SAUSA300_0307 5'-nucleotidase, lipoprotein e(P4) family in Staphylococcus aureus

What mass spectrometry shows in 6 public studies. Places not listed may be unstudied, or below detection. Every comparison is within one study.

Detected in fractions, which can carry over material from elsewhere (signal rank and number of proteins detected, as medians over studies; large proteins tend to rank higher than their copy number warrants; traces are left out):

- cultured cells, culture medium | #62 of 950 (2 studies, 10 to 110)

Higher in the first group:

- 500 µM 2,2-dipyridyl (6 h) vs untreated [Staphylococcus aureus USA300 LAC wild-type cells grown in TSB]: 1.6× (n=3)
- 6 h vs 3 h of growth [cells of Staphylococcus aureus USA300 LAC grown in TSB]: 3.1× (n=4)
- 16 h vs 3 h of growth [cells of Staphylococcus aureus USA300 LAC grown in TSB]: 3.1× (n=4)

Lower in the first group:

- xdrA mutant vs wild type, stationary phase (15 h) [secreted proteins (TCA-precipitated culture supernatant) of Staphylococcus aureus USA300 LAC grown in TSB for 15 h]: 3.3× (n=3)
- 6 µM L15 (5 h) vs DMSO [Staphylococcus aureus USA300 Lac (JE2) cells]: 2.8× (n=4)
- 16 h vs 3 h of growth [secreted proteins from Staphylococcus aureus USA300 LAC cultures grown in TSB]: 2.1× (n=4)
- cefazolin (16 µg/mL) vs untreated [Staphylococcus aureus USA300 JE2 cultures in BHI broth]: 2.6× (n=3)

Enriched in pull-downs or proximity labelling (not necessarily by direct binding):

- probe A-PM-P1 50 µM vs DMSO [probe-labelled Staphylococcus aureus USA300 cells, avidin pull-down]: 2.9× (n=4)